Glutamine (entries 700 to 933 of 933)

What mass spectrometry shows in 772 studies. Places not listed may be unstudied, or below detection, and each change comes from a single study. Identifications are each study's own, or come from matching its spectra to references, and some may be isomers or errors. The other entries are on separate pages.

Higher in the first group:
* human BT-474 breast cancer cells | 20 µM rotenone vs untreated (24 h) | 1.6-fold (n=3)
* human BT-474 breast cancer cells | 40 µM rotenone vs untreated (24 h) | 1.5-fold (n=3)
* human BT-474 breast cancer cells | 20 µM Fasnall vs vehicle | 1.6-fold (n=3)
* human BT-474 breast cancer cells | 40 µM Fasnall vs vehicle | 1.9-fold (n=3)
* human BT-474 breast cancer cells (intracellular metabolites) | 5 uM Fasnall vs untreated | 1.6-fold (n=3)
* human BT-474 breast cancer cells (intracellular metabolites) | 40 uM Fasnall vs untreated | 1.9-fold (n=3)
* CD8+ T cells purified from mouse spleen and stimulated with anti-CD3 for 72 h | Sirt2 knockout vs wild type | 5.8-fold (n=4)
* cecal contents of 129S1/SvImJ mice | vancomycin vs placebo, both on high-fat diet | 2.1-fold (n=4)
* cecal contents of C57BL/6 mice | DSS colitis (1.5% DSS for 5 days) vs control | 32-fold (n=5)
* cecal contents of gnotobiotic Swiss Webster mice colonized with B. thetaiotaomicron, C. sporogenes and E. coli | wild-type vs toxin-deficient C. difficile R20291 infection | 2.5-fold (n=5)
* cecal contents of BALB/c mice colonized with a 14-member synthetic human gut microbiota | fiber-rich vs fiber-free diet, both colonized with 14SM | 1.9-fold (n=4)
* Staphylococcus aureus cells grown 4 h in tryptic soy broth without dextrose | nos complement vs nos mutant | 5.5-fold (n=3)
* intracellular metabolites of Sinorhizobium meliloti Rm2011 cells grown in M9 minimal medium with sucrose | pSymA deletion vs wild type | 2.2-fold (n=5)
* cells of Staphylococcus aureus hVISA strain MM66 | VISA mutant 2 vs parent strain MM66 | 2.1-fold (n=3)
* cells of Staphylococcus aureus hVISA strain MM66 | VISA mutant 3 vs parent strain MM66 | 6.7-fold (n=3)
* Salmonella enterica serovar Typhimurium LT2 cells | ridA mutant vs wild type, both in minimal medium | 1.6-fold (n=10)
* culture supernatant of Clostridium innocuum grown anaerobically in modified BHI broth vs uninoculated modified BHI broth processed like culture supernatants | Clostridium innocuum culture vs uninoculated medium | 45-fold (n=4)
* culture supernatant of Bacteroides caecimuris grown anaerobically in modified BHI broth vs uninoculated modified BHI broth processed like culture supernatants | Bacteroides caecimuris culture vs uninoculated medium | 200-fold (n=4)
* culture supernatant of Lactobacillus reuteri grown anaerobically in modified BHI broth vs uninoculated modified BHI broth processed like culture supernatants | Limosilactobacillus reuteri culture vs uninoculated medium | 50-fold (n=4)
* culture supernatant of Enterococcus faecalis grown anaerobically in modified BHI broth vs uninoculated modified BHI broth processed like culture supernatants | Enterococcus faecalis culture vs uninoculated medium | 82-fold (n=4); this study has 7 more such comparisons
* culture supernatant of Eggerthella lenta in defined EDM1 medium | DSM 2243 culture vs uninoculated medium, both with 0 mM acetate at 50 h | 6.2-fold (n=3)
* culture supernatant of Eggerthella lenta in defined EDM1 medium | AB8n2 culture vs uninoculated medium, both with 0 mM acetate at 50 h | 3.8-fold (n=3)
* culture supernatant of Eggerthella lenta in defined EDM1 medium | Valencia culture vs uninoculated medium, both with 0 mM acetate at 50 h | 3.7-fold (n=3)
* culture supernatant of Eggerthella lenta in defined EDM1 medium | DSM 2243 culture vs uninoculated medium, both with 10 mM acetate at 50 h | 34-fold (n=3); this study has 8 more such comparisons
* met6 knockout Saccharomyces cerevisiae CEN.PK cells | 2 h methionine removal vs 0 h (methionine-supplemented) | 5.4-fold (n=3)
* met6 knockout Saccharomyces cerevisiae CEN.PK cells | 4 h methionine removal vs 0 h (methionine-supplemented) | 15-fold (n=3)
* met6 knockout Saccharomyces cerevisiae CEN.PK cells | 15 h methionine removal vs 0 h (methionine-supplemented) | 21-fold (n=3)
* SAM1 SAM2 double-knockout Saccharomyces cerevisiae cells (CEN.PK) | 2 h after SAM withdrawal vs 0 h | 2.6-fold (n=3)
* SAM1 SAM2 double-knockout Saccharomyces cerevisiae cells (CEN.PK) | 4 h after SAM withdrawal vs 0 h | 3.1-fold (n=3)
* SAM1 SAM2 double-knockout Saccharomyces cerevisiae cells (CEN.PK) | 6 h after SAM withdrawal vs 0 h | 3.6-fold (n=3)
* SAM1 SAM2 double-knockout Saccharomyces cerevisiae cells (CEN.PK) | 15 h after SAM withdrawal vs 0 h | 3-fold (n=3)
* Bacillus subtilis mneP mneS mutant cells grown in LB | 0.15 mM MnCl2 vs untreated | 1.7-fold (n=3)
* Bacillus subtilis sodA mutant cells grown in LB | 0.15 mM MnCl2 vs untreated | 2.7-fold (n=3)
* Bacillus subtilis yqgC sodA double mutant cells grown in LB | 0.15 mM MnCl2 vs untreated | 2.8-fold (n=3)
* Bacillus subtilis yqgC mutant cells grown in LB | 0.15 mM MnCl2 vs untreated | 2.6-fold (n=3)
* Symbiodinium microadriaticum cultures (strain RT61) grown in F/2 medium | antibiotic mix plus Triton X-100 vs untreated | 1.8-fold (n=5)
* culture medium conditioned by mouse non-small-cell lung cancer tumor-derived cell lines | PolG D256A mutant vs wild-type PolG tumor-derived cell lines | 17-fold (n=4)
* Salmonella enterica cells grown in MOPS-glucose minimal medium | 400 µM H2O2 (30 min) vs untreated | 3.5-fold (n=5)
* Cobetia sp. OBi1 cell pellets grown in minimal seawater medium | glucose plus homarine vs glucose alone | 2.9-fold (n=3)
* stool of healthy adult volunteers | exclusive enteral nutrition diet vs omnivore diet | 2.1-fold (n=10)
* stool of people with primary Clostridioides difficile infection | week 2 vs week 1 after diagnosis | 2.1-fold (n=46)
* stool of people with primary Clostridioides difficile infection | week 4 vs week 1 after diagnosis | 2.2-fold (n=36)
* feces of female C57BL/6J mice bearing subcutaneous tumors | high-cellulose purified diet vs low-fiber purified diet, both with anti-PD-1 | 4.1-fold (n=6)
* feces of female C57BL/6J mice bearing subcutaneous tumors | high-cellulose purified diet with 1.9% inulin vs low-fiber purified diet, both with anti-PD-1 | 2.8-fold (n=6)
* feces of female C57BL/6J mice bearing subcutaneous tumors | high-cellulose purified diet with 8% inulin vs low-fiber purified diet, both with anti-PD-1 | 5.1-fold (n=6)
* mouse Fh1-/- kidney-derived cell clones CL1 and CL19 vs mouse Fh1fl/fl kidney-derived cells | Fh1 knockout vs Fh1fl/fl, both with non-targeting siRNA | 1.8-fold (n=5)
* cultured human fibroblasts from patients | 5 days low serum vs standard culture, patient fibroblasts | 2.3-fold (n=7)
* cultured human fibroblasts from patients | 5 days low serum vs standard culture, control fibroblasts | 1.9-fold (n=7)
* flag leaves of stay-green bread wheat genotype | high temperature vs control temperature, 10 days | 2.6-fold (n=6)
* gastrocnemius muscle of mice | muscle insulin receptor knockout vs control, both saline-treated | 1.6-fold (n=5)
* gastrocnemius muscle of mice | muscle insulin receptor and IGF-1 receptor double knockout vs control, both saline-treated | 1.7-fold (n=6)
* heart tissue of FVB/N mice | sorafenib (30 mg/kg, two weeks) vs vehicle | 6.2-fold (n=10)
* human HT1080 fibrosarcoma cells | cystine deprivation vs complete medium | 3.1-fold (n=3)
* HY19636 mouse pancreatic ductal adenocarcinoma cells | DRP-104 vs untreated | 1.9-fold (n=3)
* intestinal epithelial cells from the proximal small intestine of adult Dars2 fl/fl mice | Dars2 knockout vs control, both Dars2 fl/fl mice given tamoxifen | 2-fold (n=8)
* mouse intestinal organoids cultured in IntestiCult medium | 10 mM fructose (24 h) vs control | 1.8-fold (n=3)
* human iPSC-derived forebrain excitatory neurons after 4 weeks of maturation | fragile X syndrome vs isogenic control | 1.9-fold (n=3)
* iPSC-derived forebrain excitatory neurons differentiated in culture for 4 weeks | Fragile X syndrome vs CRISPR-corrected isogenic control | 2.2-fold (n=5)
* perfusate of isolated pig kidneys perfused normothermically with autologous whole blood | 60 min warm ischemia vs no ischemia, after 240 min of perfusion | 2.5-fold (n=6)
* red blood cell based perfusate of isolated normothermically perfused pig kidneys | warm ischemia vs control kidneys, at 4 h of perfusion | 3.5-fold (n=3)
* rosette leaves of 3-week-old Arabidopsis thaliana Col-0 (DR5 line) plants | drought for 14 days vs well-watered, wild type | 3.1-fold (n=5)
* leaves of in vitro cultured hybrid aspen T89 shoots | 2.0% PEG6000 vs no PEG6000 in wild type | 3.7-fold (n=5)
* leaves of in vitro cultured hybrid aspen T89 shoots | 2.0% PEG6000 vs no PEG6000 in AtGolS2 line 5 | 4.1-fold (n=5)
* leaves of Nicotiana tabacum (White Burley) plants | M-CMV infection (partial green recovery stage) vs uninfected control | 19-fold (n=4)
* leaves of Nicotiana tabacum (White Burley) plants | M-CMV infection (vein clearing stage) vs uninfected control | 11-fold (n=4)
* leaves of Nicotiana tabacum (White Burley) plants | M-CMV infection (white chlorosis stage) vs uninfected control | 37-fold (n=4)
* leaves of 14-day-old maize plants | Cochliobolus heterostrophus inoculation vs mock, both after heat stress and return to 28°C | 2.1-fold (n=4)
* liver of adult male C57BL/6J mice fasted 16 h and then fed a liquid diet | streptozotocin-induced diabetes vs non-diabetic, both on normal control diet | 1.5-fold (n=8)
* liver of C57BL/6 mice | day 1 vs day 7 after birth | 3.9-fold (n=3)
* liver of adult male C57BL/6 mice | high-fat diet vs chow diet | 1.6-fold (n=4)
* liver of male Pkm DRE-deletion (PkmΔDRE) mice | TCDD (30 µg/kg) vs vehicle in PkmΔDRE mice | 1.7-fold (n=5)
* lungs of 10-week-old female WT C57BL/6J mice | ozone (2 ppm, 3 h) vs room air in WT mice | 1.6-fold (n=8)
* resected lung tumours from patients with lung cancer | squamous cell carcinoma vs adenocarcinoma | 1.5-fold (n=16)
* human MDA-MB-231 breast cancer cells | radioresistant vs parental cells | 2.3-fold (n=5)
* mouse erythroleukemia (MEL) cells in culture | 100 nM folic acid for 8 days vs 2,000 nM folic acid | 1.6-fold (n=3)
* bone marrow mesenchymal stem cells from mouse, commercially obtained, cultured | hypoxia vs normoxia | 3.2-fold (n=4)
* cytosolic fraction of mouse bone marrow mesenchymal stem cells, cultured | hypoxia vs normoxia | 3.3-fold (n=4)
* mitochondrial fraction of mouse bone marrow mesenchymal stem cells, cultured | hypoxia vs normoxia | 2.2-fold (n=4)
* human MOLM-13 leukemia cells expressing FKBP12(F36V)-tagged SETD1A | dTAG-13 (24 h) vs DMSO (24 h) | 2.6-fold (n=3)
* human MOLM-13 leukemia cells expressing FKBP12(F36V)-tagged SETD1A | dTAG-13 (48 h) vs DMSO (48 h) | 8.2-fold (n=3)
* mother bulbs of field-grown Corydalis yanhusuo | maturity period vs expansion period | 8.8-fold (n=3)
* human NALM6 leukemia cells | BCS vs vehicle | 2.3-fold (n=3)
* primary NK cells isolated from mouse spleen | 3 days IL-2/IL-15 culture vs freshly isolated | 6.2-fold (n=3)
* human OVCAR-5 cells | carboplatin-resistant vs parental | 14-fold (n=3)
* periprosthetic tissue homogenate supernatant from C57BL/6J mice with S. aureus prosthetic joint infection | day 14 vs day 3 post-infection | 1.6-fold (n=5)
* donated human platelet concentrates in plasma | 4 °C with agitation vs 22 °C with agitation, day 7 of storage | 2.5-fold (n=8)
* donated human platelet concentrates in plasma | 4 °C with agitation vs 22 °C with agitation, day 14 of storage | 14-fold (n=8)
* donated human platelet concentrates in plasma | 4 °C without agitation vs 22 °C with agitation, day 7 of storage | 2.5-fold (n=8)
* donated human platelet concentrates in plasma | 4 °C without agitation vs 22 °C with agitation, day 14 of storage | 14-fold (n=8)
* right ventricular free wall of adult male rats | SC144 vs vehicle, both in monocrotaline rats | 2-fold (n=10)
* seeds of Lens culinaris cv. Anicia | early imbibition at 25°C (12 h) vs dry seeds | 51-fold (n=3)
* seeds of Lens culinaris cv. Anicia | late (24 h) vs early (12 h) imbibition at 25°C | 3.8-fold (n=3)
* seeds of Lens culinaris cv. Anicia | early imbibition at 30°C (8 h) vs dry seeds | 61-fold (n=3)
* seeds of Lens culinaris cv. Anicia | late (24 h) vs early (8 h) imbibition at 30°C | 2.2-fold (n=3)
* 12-day-old Arabidopsis thaliana Col-0 seedlings | acc1-5 mutant vs wild type | 10-fold (n=7)
* skeletal muscle of mice | muscle insulin receptor and IGF-1 receptor double knockout vs control | 2-fold (n=6)
* skeletal muscle of mice | muscle quintuple knockout (IR, IGF1R, FoxO1/3/4) vs control | 1.6-fold (n=6)
* quadriceps muscle of 8-month-old male mice | ZT22 vs ZT10 in wild type | 7.1-fold (n=3)
* human small airway epithelial cells in culture | hMPV 24 h vs hMPV 0 h | 1.6-fold (n=3)
* small intestine of adult mice | cysteine-rich diet vs purified control diet | 2.3-fold (n=7)
* son bulbs of field-grown Corydalis yanhusuo | maturity period vs expansion period | 3.4-fold (n=3)
* CD3/CD28-activated OT-1 T cells from mouse splenocytes | E8I-Cre ATF4 transgene expression vs no-Cre control | 5.2-fold (n=4)
* Toxoplasma gondii tachyzoites grown in human myotube cultures and filter-purified | sodium fluoroacetate (500 µM, 3 d) vs solvent control | 7.4-fold (n=3)
* urine of adult male Swiss Webster mice | five-member bacterial community vs germ-free | 2.6-fold (n=3)
* urine of adult male Swiss Webster mice | six-member bacterial community vs germ-free | 1.8-fold (n=3)
* mid-stream spot urine from adult volunteers | borate preservative vs no preservative | 2.7-fold (n=13)
* whole stage 41 Xenopus tropicalis tadpoles | human IMPDH2 S160del overexpression vs uninjected | 1.8-fold (n=5)
* whole stage 41 Xenopus tropicalis tadpoles | human IMPDH2 S160del vs wild-type human IMPDH2 overexpression | 1.8-fold (n=5)

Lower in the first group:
* human A375 melanoma cells | ranolazine vs no ranolazine in vemurafenib-resistant cells | 2.4-fold (n=4)
* human A549 lung cancer cells with doxycycline-inducible NRF2 shRNA and shRNA-resistant full-length NRF2 | doxycycline (endogenous NRF2 knockdown, full-length NRF2 rescue) vs no doxycycline | 1.6-fold (n=4)
* human A549 lung carcinoma cells | mild starvation medium for 16 h vs control medium | 2.1-fold (n=4)
* human BIN-67 ovarian cancer cells | glucose deprivation (24 h) vs untreated | 4.6-fold (n=4)
* human BIN-67 ovarian cancer cells | glutamine deprivation (24 h) vs untreated | 990-fold (n=4)
* blood plasma of adult humans | nonalcoholic fatty liver disease vs healthy control | 2.2-fold (n=18)
* serum of pet dogs | diabetic vs healthy | 1.9-fold (n=12)
* serum of pet dogs | diabetic vs healthy, both fasted | 1.6-fold (n=9)
* serum of adult mice | chronic 10% CCl4 vs olive oil control | 1.5-fold (n=6)
* serum of human adults | sepsis-induced direct ARDS vs non-ARDS controls | 1.9-fold (n=30)
* serum of adult mice after cecal ligation and puncture vs serum of adult mice after sham surgery | cecal ligation and puncture vs sham surgery, both gavaged with 12C-serine | 1.6-fold (n=4)
* serum of male C57BL/6 STAM-model mice at 7 weeks of age | STZ plus high-fat diet (STAM) vs control at 7 weeks of age | 1.7-fold (n=5)
* bone marrow-derived macrophages from mice | Hif1a knockout vs wild type, both with LPS + IFN-gamma for 18 h | 2.5-fold (n=4)
* bone marrow-derived macrophages differentiated in culture from mice | live E. coli (18 h) vs untreated, wild type | 2-fold (n=3)
* human iPSC-derived brain organoids | PTEN, TP53 and NF1 knockout vs wild type, all 4 months old | 1.5-fold (n=5)
* mature seeds (caryopses) of rice | cultivar Kasalath (indica) vs cultivar Nipponbare (japonica) | 16-fold (n=4)
* in vitro differentiated CD4+ T cells from wild-type C57BL/6 mice | Th17 conditions vs no added cytokines, wild type | 7.1-fold (n=3)
* CD8 CAR-T cells generated in vitro from mouse lymph node and spleen T cells | MCJ knockout vs wild type | 3-fold (n=3)
* cecal contents of adult C57BL/6 mice | streptomycin treatment vs untreated | 2.3-fold (n=4)
* cecal contents of 129S1/SvImJ mice | metronidazole vs placebo, both on high-fat diet | 10-fold (n=4)
* cecal contents of adult male Swiss Webster mice | five-member bacterial community vs germ-free | 2.4-fold (n=5)
* cecal contents of adult male Swiss Webster mice | six-member bacterial community vs germ-free | 2.3-fold (n=5)
* cecal contents of adult male Swiss Webster mice | conventional microbiota vs germ-free | 1.8-fold (n=3)
* cecal contents of adult male Swiss Webster mice | Bacteroides thetaiotaomicron mono-colonization vs germ-free | 2-fold (n=4); this study has 2 more such comparisons
* cecum content of 12-week-old mice | simplified microbiota colonization vs germ-free | 10-fold (n=8)
* cecum content of 12-week-old mice | SPF microbiota colonization vs germ-free | 19-fold (n=7)
* cecal contents of mice | 36 °C vs 22 °C ambient temperature for 7 days | 1.6-fold (n=10)
* cecal contents of male 129S6 mice fed a high-fat diet vs cecal contents of male C57BL/6J mice fed a high-fat diet | 129S6 vs C57BL/6J | 1.6-fold (n=6)
* cecal contents of BALB/c mice colonized with a 14-member synthetic human gut microbiota vs cecal contents of germ-free BALB/c mice | 14SM colonization vs germ-free, both on fiber-free diet | 4.3-fold (n=4)
* cerebral cortex of 6-9 week old mice | neuron-specific Depdc5 knockout vs wild type, both fed | 1.6-fold (n=10)
* fresh cerebrospinal fluid of CD-1 mice vs fresh cerebrospinal fluid of adult CD-1 mice | embryonic (E14.5) CSF vs adult female CSF, both fresh | 8.5-fold (n=4)
* fresh cerebrospinal fluid of CD-1 mice vs fresh cerebrospinal fluid of adult CD-1 mice | embryonic (E14.5) CSF vs adult male CSF, both fresh | 8.1-fold (n=4)
* frozen cerebrospinal fluid of CD-1 mice vs frozen cerebrospinal fluid of adult CD-1 mice | embryonic (E14.5) CSF vs adult female CSF, both frozen | 5.8-fold (n=4)
* frozen cerebrospinal fluid of CD-1 mice vs frozen cerebrospinal fluid of adult CD-1 mice | embryonic (E14.5) CSF vs adult male CSF, both frozen | 7.7-fold (n=4)
* cerebrospinal fluid of adult NOD-SCID mice | CNS leukemia vs healthy control | 1.7-fold (n=4)
* Salmonella enterica cells grown in M9 minimal medium | ridA knockout vs wild type | 9.5-fold (n=6)
* Salmonella enterica cells grown in M9 minimal medium | ridA Rid2 Rid7 triple knockout vs wild type | 8.8-fold (n=6)
* Salmonella enterica serovar Typhimurium LT2 cells | 1 mM L-isoleucine vs no supplement, in ridA mutant | 2-fold (n=10)
* Streptococcus gordonii DL1 cells grown in chemically defined medium with 0.2% glucose | 5% D-tagatose vs no D-tagatose, both with 0.2% glucose | 16-fold (n=4)
* Bacillus subtilis CU1065 cells grown in LB | 0.15 mM MnCl2 for 60 min vs untreated, yqgC deletion | 1.8-fold (n=3)
* anaerobic liquid cultures of Fusobacterium nucleatum (cells and medium) | 48 h vs 6 h of growth in CHG medium | 1.6-fold (n=3)
* anaerobic liquid cultures of Fusobacterium nucleatum (cells and medium) | 48 h vs 6 h of growth in Gifu medium | 1.7-fold (n=3)
* non-axenic Prochlorococcus MED4 cultures with associated heterotrophic bacteria | high-dose P-SSP7 infection vs no virus, 36 h | 2.4-fold (n=3)
* non-axenic Prochlorococcus MED4 cultures with associated heterotrophic bacteria | high-dose P-SSP7 infection vs no virus, 48 h | 4.8-fold (n=3)
* Cobetia sp. OBi1 cell pellets grown in minimal seawater medium | homarine vs glucose as carbon source | 4.6-fold (n=3)
* culture supernatant of Cobetia sp. OBi1 grown in minimal seawater medium | homarine vs glucose as carbon source | 8-fold (n=3)
* luminal contents of the distal small intestine of C57BL/6 mice | amoxicillin vs vehicle | 1.6-fold (n=6)
* culture supernatant of human A+ erythrocyte cultures | Babesia divergens infection vs uninfected | 2.7-fold (n=5)
* feces of germ-free C57BL/6 mice | Bacteroides acidifaciens colonization vs germ-free | 11-fold (n=4)
* feces of germ-free C57BL/6 mice | Clostridia consortium colonization vs germ-free | 4.8-fold (n=4)
* feces of adult male Swiss Webster mice | six-member bacterial community vs germ-free | 1.8-fold (n=3)
* feces of adult male Swiss Webster mice | conventional microbiota vs germ-free | 2.4-fold (n=3)
* feces of adult male Swiss Webster mice | Bacteroides thetaiotaomicron mono-colonization vs germ-free | 1.8-fold (n=4)
* feces of adult male Swiss Webster mice | Citrobacter portucalensis mono-colonization vs germ-free | 2.9-fold (n=8)
* feces of adult male C57BL/6 mice | Altered Schaedler flora colonization vs germ-free | 1.6-fold (n=6)
* feces of adult male C57BL/6 mice | specific pathogen free microbiota vs germ-free | 4.7-fold (n=6)
* guts (crop removed) of Apis mellifera worker honeybees | day 5 workers vs newly emerged workers (day 0) | 1.8-fold (n=15)
* hearts of Sprague-Dawley rats, ex vivo perfused | ischemia-reperfusion injury vs no injury, in sedentary rats | 1.8-fold (n=10)
* hearts of Sprague-Dawley rats, ex vivo perfused | ischemia-reperfusion injury vs no injury, in exercise-trained rats | 1.9-fold (n=8)
* heart tissue of mice | CHCHD10 S55L mutant vs wild type at 125 days | 1.7-fold (n=6)
* heart tissue of mice | CHCHD10 S55L mutant vs wild type at 225 days | 1.7-fold (n=5)
* heart of symptomatic mice | CHCHD10 S59L/+ knock-in vs wild type | 1.8-fold (n=12)
* culture supernatant of human HEC-1-A endometrial cancer cells | fabT mutant S. pyogenes (16 h) vs uninoculated | 3.2-fold (n=3)
* mouse HY15549 iSNAT2 KPC pancreatic cancer cells (endogenous Slc38a2 deleted, dox-inducible human SLC38A2) | SNAT2 knockout (no doxycycline) vs SNAT2 re-expressed (doxycycline) | 5.6-fold (n=5)
* magnetically purified Plasmodium falciparum 3D7 trophozoite-infected human red blood cells vs uninfected human red blood cells | P. falciparum-infected vs uninfected red blood cells, both untreated | 2.3-fold (n=3, technical repeats)
* human adjacent normal kidney tissue from patients with clear cell renal cell carcinoma | warm ischaemia (10-60 min) after resection vs intraoperative in vivo sampling | 2-fold (n=5)
* perfusate of isolated pig kidneys perfused normothermically with autologous whole blood | 240 min vs baseline of perfusion, warm ischemia kidneys | 2.3-fold (n=6)
* red blood cell based perfusate of isolated normothermically perfused pig kidneys | 4 h of perfusion vs baseline in control kidneys | 13-fold (n=3)
* red blood cell based perfusate of isolated normothermically perfused pig kidneys | 4 h of perfusion vs baseline in warm ischemia kidneys | 3.4-fold (n=3)
* red blood cell based perfusate of isolated normothermically perfused pig kidneys | 4 h of perfusion vs baseline in cold ischemia kidneys | 6.4-fold (n=4)
* perfusate of normothermically perfused human kidneys donated after circulatory death and not used for transplantation | 60 min of perfusion vs baseline, kidneys donated after circulatory death | 4.5-fold (n=4)
* perfusate of normothermically perfused human kidneys donated after circulatory death and not used for transplantation | 2 h of perfusion vs baseline, kidneys donated after circulatory death | 4.1-fold (n=4)
* whole 5 dpf zebrafish larvae (pools of 10) | CID661578 (10 µM, 24 h) vs DMSO | 1.8-fold (n=6)
* rosette leaves of 3-week-old Arabidopsis thaliana Col-0 (DR5 line) plants | drought for 14 days vs well-watered, hda6 mutant | 2.4-fold (n=4)
* leaves of 4-week-old Brassica nigra plants | Pieris brassicae caterpillar herbivory vs no herbivory | 1.7-fold (n=10)
* liver of adult male C57BL/6J mice | ketamine anesthesia vs cervical dislocation | 1.7-fold (n=8)
* liver of C57BL/6 mice | day 14 vs day 7 after birth | 2.9-fold (n=5)
* liver of C57BL/6 mice | day 21 vs day 7 after birth | 21-fold (n=5)
* liver of C57BL/6 mice | day 28 vs day 7 after birth | 3.9-fold (n=5)
* liver of C57BL/6 mice | day 56 vs day 7 after birth | 2.6-fold (n=5)
* liver of mice | acute 1% CCl4 vs olive oil control | 1.5-fold (n=6)
* liver of adult female BALB/c mice | 4T1 breast cancer (14 days) vs sham, in wild type | 1.7-fold (n=5)
* liver of adult female NSG mice | Fasnall (15 min) vs control | 1.7-fold (n=3)
* liver of adult female NSG mice | Fasnall (1 h) vs control | 1.9-fold (n=3)
* human MCF7 breast cancer cells | mild starvation medium for 16 h vs control medium | 1.9-fold (n=4)
* human MDA-MB-231 breast cancer cells | p38 gamma knockdown vs scrambled control | 1.6-fold (n=10)
* human MDA-MB-231 breast cancer cells | hSPAR overexpression vs empty vector | 11-fold (n=3)
* human MDA-MB-231 breast cancer cells | hSPAR-C overexpression vs empty vector | 13-fold (n=3)
* tumor tissue from people with fibrolamellar carcinoma vs liver tissue from people | primary fibrolamellar carcinoma vs adjacent non-malignant liver | 2.5-fold (n=6)
* whole pupae of the alfalfa leafcutting bee Megachile rotundata | melanized pupae vs red-eye pupae | 1.5-fold (n=20)
* human A+ erythrocyte cultures (pellets) | Babesia divergens infection vs uninfected | 2.5-fold (n=4)
* leukodepleted packed red blood cells from healthy adult donors in ACD-A/AS-3 additive solution, cold-stored | 42 days of cold storage vs 1 day | 2.4-fold (n=6)
* right ventricular free wall of adult male rats | monocrotaline with vehicle vs control | 1.8-fold (n=10)
* particulate matter from incubated surface seawater microbial community, western Antarctic Peninsula | 3 °C and salinity 21 vs 0 °C and salinity 35 | 1.6-fold (n=3)
* suspended particulate matter from the North Pacific Subtropical Gyre collected on 0.2 um filters | anticyclonic vs cyclonic eddy center, 10 m below deep chlorophyll maximum | 1.8-fold (n=3)
* human SEM leukemia cells expressing RFP | SLC31A1 knockout vs control intergenic sgRNA, both expressing RFP | 1.8-fold (n=3)
* human SEM leukemia cells expressing Cas9 and an SLC31A1-targeting sgRNA vs human SEM leukemia cells expressing Cas9 and a control intergenic sgRNA | SLC31A1 knockout vs control sgRNA, both vehicle | 1.5-fold (n=3)
* shoots of Arabidopsis thaliana accession Col-0 | nitrogen deficiency vs nitrogen sufficient, both well watered | 4.2-fold (n=6)
* shoots of Arabidopsis thaliana accession Bur-0 | nitrogen deficiency vs nitrogen sufficient, both well watered | 12-fold (n=7)
* shoots of Arabidopsis thaliana accession Bur-0 | combined drought and nitrogen deficiency vs well watered nitrogen sufficient | 3-fold (n=7)
* shoots of Arabidopsis thaliana accession Cvi-0 | nitrogen deficiency vs nitrogen sufficient, both well watered | 6.5-fold (n=7)
* shoots of Arabidopsis thaliana accession Cvi-0 | combined drought and nitrogen deficiency vs well watered nitrogen sufficient | 2.2-fold (n=8)
* small cell lung cancer cells derived from Rb1/Trp53 floxed (RP) mouse tumours | ASCL1-high neuroendocrine floaters vs ASCL1-low non-neuroendocrine stickers | 1.6-fold (n=10)
* Gr1-positive tumor-associated myeloid cells isolated by magnetic beads from brain tumors of glioma-bearing mice | radiation plus nanoparticle therapy vs radiation alone | 2.5-fold (n=3)
* urine of fasted male mice | Ndufs4 knockout vs wild type | 2-fold (n=25)
* urine of patients with lung cancer | last week before death vs more than 12 weeks before death | 2.7-fold (n=26)

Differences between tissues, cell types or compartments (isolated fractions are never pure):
* Mus musculus blood plasma | portal vein plasma vs cardiac plasma, both on chow diet | 1.7-fold lower (n=8)
* intestinal contents of healthy adult dogs | colon vs ileum | 19-fold lower (n=6)
* Mus musculus tissue homogenate supernatant | galea vs brain, day 3 post-infection | 3-fold lower (n=5)
* Mus musculus | kidney vs liver | 2.6-fold lower (n=3)
* Mus musculus | kidney vs liver | 3.8-fold lower (n=3)
* Mus musculus | kidney vs heart | 5.5-fold lower (n=8)
* Mus musculus interstitial fluid | kidney vs heart interstitial fluid | 4.1-fold lower (n=8)
* Mus musculus | liver vs kidney | 4-fold higher (n=3)
* Mus musculus | liver vs heart | 2-fold lower (n=8)
* Mus musculus interstitial fluid | liver vs heart interstitial fluid | 2.3-fold lower (n=8)
* Mus musculus | lung vs heart | 2.7-fold lower (n=7)
* Mus musculus interstitial fluid | lung vs heart interstitial fluid | 2.8-fold lower (n=8)
* Mus musculus | portal vein vs cardiac plasma, C57BL/6J mice | 1.9-fold lower (n=6)
* Mus musculus | portal vein vs cardiac plasma, 129S1 mice | 2.2-fold lower (n=6)
* Mus musculus | portal vein vs cardiac plasma, 129S6 mice | 2.3-fold lower (n=6)
* roots of Arabidopsis thaliana sweet4 mutant grown on ArtSoil for 3 weeks | 6 cm vs 2 cm root segment in sweet4 mutant | 1.8-fold lower (n=4)
* particulate matter from sea-ice meltwater near Palmer Station, western Antarctic Peninsula vs particulate matter from surface seawater near Palmer Station, western Antarctic Peninsula | sea-ice meltwater vs seawater | 6.2-fold lower (n=3)
* suspended particulate matter from the North Pacific Subtropical Gyre collected on 0.2 um filters | 175 m vs deep chlorophyll maximum | 4.3-fold lower (n=33)
* Homo sapiens | CNS vs spleen, on copper replete diet | 1.8-fold lower (n=6)
* Corydalis yanhusuo | son bulb vs mother bulb, expansion period | 2-fold higher (n=3)